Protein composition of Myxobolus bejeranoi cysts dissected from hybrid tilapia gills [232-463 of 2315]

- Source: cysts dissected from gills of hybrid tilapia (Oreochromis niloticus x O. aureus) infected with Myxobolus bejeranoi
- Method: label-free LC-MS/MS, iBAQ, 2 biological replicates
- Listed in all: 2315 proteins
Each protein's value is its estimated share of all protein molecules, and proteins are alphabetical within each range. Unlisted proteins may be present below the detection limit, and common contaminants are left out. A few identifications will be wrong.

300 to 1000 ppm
- aco2, aconitase 2 [ENSONIP00000024783.2]
- actn3a, actinin alpha 3 [ENSONIP00000029007.1]
- agr2, anterior gradient 2 [ENSONIP00000020072.1]
- ak1, adenylate kinase 1 [ENSONIP00000018869.2]
- aldob, aldolase b, fructos [ENSONIP00000056252.1]
- anxa11b, annexin A4 [ENSONIP00000020333.2]
- anxa4, annexin A4 [ENSONIP00000049038.1]
- arpc2, actin related pro [ENSONIP00000045321.1]
- atp5f1c, ATP synthase F1 [ENSONIP00000022591.2]
- atp5l, ATP synthase subuni [ENSONIP00000069597.1]
- atp5mf, ATP synthase memb [ENSONIP00000010681.2]
- atp5pd, ATP synthase perip [ENSONIP00000055930.1]
- atp5pf, ATP synthase peri [ENSONIP00000072011.1]
- A_TRINITY_DN137_c0_g1_i7_i1.p1
- A_TRINITY_DN1446_c0_g1_i5_i1.p1
- A_TRINITY_DN4200_c0_g1_i5_i1.p1
- A_TRINITY_DN4562_c0_g1_i2_i1.p1
- B_TRINITY_DN53117_c0_g1_i2_i1.p2
- B_TRINITY_DN54195_c0_g1_i1_i1.p1
- B_TRINITY_DN54662_c0_g1_i1_i1.p1
- B_TRINITY_DN55973_c0_g2_i1_i1.p1
- B_TRINITY_DN59561_c2_g4_i2_i1.p1
- c9, complement C9 [ENSONIP00000014005.2]
- ca2, carbonic anhydrase I [ENSONIP00000008037.2]
- capgb, capping actin prot [ENSONIP00000023881.1]
- capn1b, calpain-2 catalyti [ENSONIP00000009164.2]
- capns1b, calpain small sub [ENSONIP00000036942.1]
- CAPZA2, capping actin pro [ENSONIP00000042987.1]
- casq1b, calsequestrin-1 [ENSONIP00000009853.2]
- cat, catalase [ENSONIP00000075488.1]
- cirbpa, cold inducible RN [ENSONIP00000012789.1]
- clic1, chloride intracell [ENSONIP00000024745.2]
- cndp2, carnosine dipeptid [ENSONIP00000052514.1]
- coro1ca, coronin, actin b [ENSONIP00000049823.1]
- cox4i1, cytochrome c oxid [ENSONIP00000052257.1]
- cox6b1, cytochrome c oxida [ENSONIP00000025108.1]
- cp, ceruloplasmin [ENSONIP00000010478.1]
- cpne1, copine I [ENSONIP00000079827.1]
- C_TRINITY_DN1015_c0_g1_i1_i1.p1
- C_TRINITY_DN3055_c0_g1_i1_i1.p1
- C_TRINITY_DN33870_c0_g1_i1_i1.p1
- C_TRINITY_DN3453_c0_g1_i1_i1.p1
- C_TRINITY_DN37470_c0_g1_i1_i1.p1
- C_TRINITY_DN67819_c0_g1_i1_i1.p1
- DDX39A, ATP-dependent RNA he [ENSONIP00000075306.1]
- dynll1, dynein light cha [ENSONIP00000047104.1]
- D_TRINITY_DN203761_c0_g1_i1_i1.p1
- D_TRINITY_DN2416_c0_g1_i1_i1.p1
- D_TRINITY_DN488_c0_g1_i2_i1.p1
- D_TRINITY_DN700_c0_g1_i1_i1.p1
- D_TRINITY_DN71983_c0_g1_i1_i1.p1
- D_TRINITY_DN962_c0_g1_i1_i1.p1
- eef1b2, eukaryotic trans [ENSONIP00000022234.2]
- eef1g, eukaryotic transla [ENSONIP00000006521.1]
- efhd2, EF-hand domain fam [ENSONIP00000022684.2]
- ehd1a, EH-domain containin [ENSONIP00000006634.2]
- eif4a1a, eukaryotic initiati [ENSONIP00000000771.2]
- ENSONIP00000001539.2, fish-egg lectin
- ENSONIP00000006200.1, complement factor B
- ENSONIP00000014465.1, tubulin beta chain
- ENSONIP00000017728.2
- ENSONIP00000018221.2
- ENSONIP00000021186.2, peptidyl-prolyl cis-trans isomerase
- ENSONIP00000023752.1, ribosomal protein S15a
- ENSONIP00000026300.1, myosin light chain 4
- ENSONIP00000026530.2
- ENSONIP00000031906.1
- ENSONIP00000034972.1, calreticulin 3b
- ENSONIP00000037719.1, ribosomal protein L23
- ENSONIP00000039117.1, sodium/potassium-transporting ATPas
- ENSONIP00000040491.1, fetuin-B
- ENSONIP00000042341.1, A-kinase anchoring protein 9
- ENSONIP00000042807.1
- ENSONIP00000043087.1, uncharacterized LOC100711401
- ENSONIP00000052121.1
- ENSONIP00000054252.1, myosin regulatory light chain 2, smo
- ENSONIP00000055101.1, chitotriosidase-1
- ENSONIP00000059866.1, hyaluronan binding protein 2
- ENSONIP00000064737.1
- ENSONIP00000067891.1, hemoglobin subunit alpha-B
- ENSONIP00000068278.1
- ENSONIP00000072248.1, cytochrome c
- ENSONIP00000072328.1
- ENSONIP00000073091.1, mannose-binding protein C
- ENSONIP00000074279.1
- ENSONIP00000076527.1, carboxylesterase 5A
- ENSONIP00000077784.1, ictacalcin
- ENSONIP00000079474.1, ras-related protein rab7
- f2, prothrombin [ENSONIP00000049990.1]
- fabp4a, fatty acid-bindi [ENSONIP00000003299.1]
- faua, FAU ubiquitin like an [ENSONIP00000040769.1]
- fhl1a, four and a half LIM [ENSONIP00000003356.1]
- FLNA, filamin A, alpha ( [ENSONIP00000022580.2]
- fubp1, far upstream eleme [ENSONIP00000023140.2]
- glud1b, glutamate dehydro [ENSONIP00000079276.1]
- gmfb, glia maturation fac [ENSONIP00000056862.1]
- GMFG, glia maturation fac [ENSONIP00000016510.2]
- gnai2a, guanine nucleotide [ENSONIP00000023941.1]
- gnb1a, G protein subunit [ENSONIP00000039325.1]
- GNG5, G protein subunit [ENSONIP00000062877.1]
- gpd1c, glycerol-3-phosph [ENSONIP00000060111.1]
- gpia, glucose-6-phosphate is [ENSONIP00000058532.1]
- GSTO1, glutathione S-tran [ENSONIP00000067630.1]
- heca, ABRA C-terminal lik [ENSONIP00000007124.1]
- hexb, hexosaminidase subun [ENSONIP00000026937.1]
- HINT1, histidine triad nu [ENSONIP00000001139.1]
- hnrnpaba, heterogeneous n [ENSONIP00000016645.1]
- ldha, lactate dehydrogena [ENSONIP00000044766.1]
- lgals9l3, galectin-9 [ENSONIP00000018640.1]
- lmnb2, lamin B2 [ENSONIP00000009754.1]
- lum, lumican [ENSONIP00000073422.1]
- myh9a, myosin-9 [ENSONIP00000049035.1]
- myl2b, myosin regulatory li [ENSONIP00000020106.1]
- mylpfa, myosin light chai [ENSONIP00000036540.1]
- ndrg1a, protein NDRG1 [ENSONIP00000037557.1]
- NDUFA4, cytochrome c oxid [ENSONIP00000034404.1]
- pdhb, pyruvate dehydrogen [ENSONIP00000071753.1]
- pebp1, phosphatidylethano [ENSONIP00000013284.1]
- ppib, peptidylprolyl isom [ENSONIP00000051276.1]
- ppil3, peptidylprolyl is [ENSONIP00000041138.1]
- ppp2r1bb, protein phosph [ENSONIP00000007716.2]
- prdx1, peroxiredoxin-1 [ENSONIP00000023424.1]
- prdx5, peroxiredoxin 5 [ENSONIP00000038502.1]
- prdx6, peroxiredoxin-6 [ENSONIP00000069895.1]
- psap, prosaposin [ENSONIP00000036906.1]
- psma1, proteasome 20S sub [ENSONIP00000051152.1]
- psma3, proteasome 20S subun [ENSONIP00000043305.1]
- psma5, proteasome 20S sub [ENSONIP00000024314.1]
- psma6l, proteasome subunit [ENSONIP00000020952.1]
- psma8, proteasome 20S sub [ENSONIP00000038709.1]
- psmb1, proteasome 20S sub [ENSONIP00000021519.2]
- psmb3, proteasome 20S subu [ENSONIP00000004080.1]
- pycard, apoptosis-associa [ENSONIP00000002766.2]
- pygma, phosphorylase, gl [ENSONIP00000035070.1]
- rab2a, RAB2A, member RAS o [ENSONIP00000037977.1]
- RAB41, RAB41, member RAS o [ENSONIP00000059182.1]
- rab5ab, ras-related prot [ENSONIP00000035336.1]
- ranbp1, RAN binding protei [ENSONIP00000047772.1]
- rap1aa, ras-related prote [ENSONIP00000021129.1]
- rpl10a, ribosomal protein [ENSONIP00000048578.1]
- rpl13a, ribosomal protein [ENSONIP00000063014.1]
- rpl21, ribosomal protein L [ENSONIP00000017766.1]
- RPL27A, ribosomal protein [ENSONIP00000019539.2]
- rpl3, ribosomal protein L3 [ENSONIP00000012220.2]
- rpl32, Oreochromis nilot [ENSONIP00000077516.1]
- rpl35a, ribosomal protein [ENSONIP00000054848.1]
- rps10, ribosomal protein S1 [ENSONIP00000018564.2]
- rps12, ribosomal protein S [ENSONIP00000068109.1]
- rps13, ribosomal protein [ENSONIP00000068795.1]
- rps24, ribosomal protein [ENSONIP00000078022.1]
- rps27a, ribosomal protein S2 [ENSONIP00000020250.2]
- rps4x, ribosomal protein [ENSONIP00000064362.1]
- s100a14, S100 calcium bi [ENSONIP00000055388.1]
- sarnp, SAP domain containi [ENSONIP00000020808.2]
- serpina7, serine protease [ENSONIP00000013546.2]
- serping1, Oreochromis nil [ENSONIP00000018403.2]
- slc25a3b, solute carrier [ENSONIP00000002142.2]
- SLC25A6, ADP/ATP transloca [ENSONIP00000027191.1]
- slc4a1a, band 3 anion exc [ENSONIP00000075725.1]
- snrpd2, small nuclear ri [ENSONIP00000054582.1]
- snrpd3l, small nuclear rib [ENSONIP00000004821.1]
- snrpe, small nuclear ribo [ENSONIP00000072391.1]
- srl, sarcalumenin [ENSONIP00000006524.2]
- srsf3a, serine and argini [ENSONIP00000005315.2]
- srsf5a, serine and argin [ENSONIP00000077198.1]
- taldo1, transaldolase 1 [ENSONIP00000007303.1]
- tktb, transketolase b [ENSONIP00000015587.2]
- tln1, talin 1 [ENSONIP00000014595.2]
- tnni2a.1, troponin I type 2a [ENSONIP00000013549.2]
- TNNT3, troponin T, fast skel [ENSONIP00000046305.1]
- tpd52, tumor protein D52 [ENSONIP00000057449.1]
- tpd52l2b, tpd52 like 2b [ENSONIP00000047946.1]
- tpi1b, triosephosphate i [ENSONIP00000028550.1]
- tpt1, tumor protein, tra [ENSONIP00000067763.1]
- twf1a, twinfilin actin bin [ENSONIP00000010986.1]
- ube2nb, ubiquitin-conjugati [ENSONIP00000060489.1]
- uqcr10, cytochrome b-c1 c [ENSONIP00000078960.1]
- vcp, valosin containing [ENSONIP00000017187.1]
- vdac1, voltage dependent [ENSONIP00000065777.1]
- zgc:114188, ribosomal pro [ENSONIP00000032104.1]
- zgc:171772 [ENSONIP00000032425.1]

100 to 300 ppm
- abhd14b, abhydrolase domai [ENSONIP00000005038.1]
- acadm, acyl-CoA dehydrog [ENSONIP00000045399.1]
- atp5mea, ATP synthase memb [ENSONIP00000004636.2]
- atp5po, ATP synthase peri [ENSONIP00000016285.1]
- atp6v1ba, ATPase, H+ tran [ENSONIP00000059504.1]
- atp6v1g1, ATPase H+ trans [ENSONIP00000045481.1]
- A_TRINITY_DN1525_c0_g1_i1_i1.p1
- B_TRINITY_DN58541_c0_g8_i2_i1.p1
- calm1b, calmodulin 2 [ENSONIP00000061481.1]
- cbx3a, chromobox protein [ENSONIP00000005779.2]
- cox6b2, cytochrome c oxid [ENSONIP00000053123.1]
- COX7A2, cytochrome c oxi [ENSONIP00000023593.1]
- ctsz, cathepsin Z [ENSONIP00000056620.1]
- C_TRINITY_DN1423286_c0_g1_i1_i1.p1
- eef1da, elongation facto [ENSONIP00000062020.1]
- ENSONIP00000001959.2, carbonyl reductase
- ENSONIP00000011645.2, complement factor properdin
- ENSONIP00000036360.1
- ENSONIP00000056171.1, glutathione peroxidase 1
- ENSONIP00000076625.1, type-4 ice-structuring protein
- gca, grancalcin [ENSONIP00000068556.1]
- gsk3aa, glycogen synthase k [ENSONIP00000006271.2]
- hnrnpa1a, heterogeneous [ENSONIP00000015425.2]
- hsp90b1, heat shock protei [ENSONIP00000033403.1]
- hspa5, endoplasmic reticu [ENSONIP00000078043.1]
- micos13, mitochondrial c [ENSONIP00000051184.1]
- mybpc1, myosin binding p [ENSONIP00000000040.2]
- NAAA, N-acylethanolamine [ENSONIP00000033001.1]
- padi2, protein-arginine d [ENSONIP00000069809.1]
- pdha1a, pyruvate dehydro [ENSONIP00000045434.1]
- pdlim1, PDZ and LIM doma [ENSONIP00000012986.2]
- pgam1, phosphoglycerate m [ENSONIP00000060300.1]
- pgm1, phosphoglucomutase [ENSONIP00000047737.1]
- plg, plasminogen [ENSONIP00000049045.1]
- qsox1, quiescin sulfhydry [ENSONIP00000002408.2]
- rab10, RAB10, member RAS [ENSONIP00000079078.1]
- rpl36a, ribosomal protein [ENSONIP00000003116.2]
- rps15, ribosomal protein [ENSONIP00000063462.1]
- rps5, ribosomal protein [ENSONIP00000059852.1]
- sec61b, SEC61 translocon [ENSONIP00000069829.1]
- septin8a, septin-8-A [ENSONIP00000038160.1]
- septin9b, septin-9 [ENSONIP00000022834.2]
- smyhc1, myosin-6 [ENSONIP00000054139.1]
- snrpd1, small nuclear rib [ENSONIP00000068638.1]
- snrpf, small nuclear rib [ENSONIP00000068044.1]
- snu13a, SNU13 homolog, sma [ENSONIP00000032295.1]
- tnnt2d, troponin T2d, car [ENSONIP00000010898.2]
- UACA, uveal autoantigen w [ENSONIP00000027467.1]
- uba1, ubiquitin-like mod [ENSONIP00000015569.2]
- zgc:152830, putative amin [ENSONIP00000018150.2]
- zgc:63587, septin-2 [ENSONIP00000050463.1]